Title: PF3D7_0610100 – Pre-mRNA-splicing factor SLU7, Plasmodium falciparum [C6KSU8]

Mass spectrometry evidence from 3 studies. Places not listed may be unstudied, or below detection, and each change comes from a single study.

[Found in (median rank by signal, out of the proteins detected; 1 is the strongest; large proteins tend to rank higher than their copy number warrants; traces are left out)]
- gametocytes | no. 2300 of 4300 (1 study)
- cultured cells | no. 2500 of 3800 (2 studies, 2300 to 2700)
- asexual blood stage (Plasmodium falciparum with Homo sapiens) | no. 4100 of 5900 (1 study)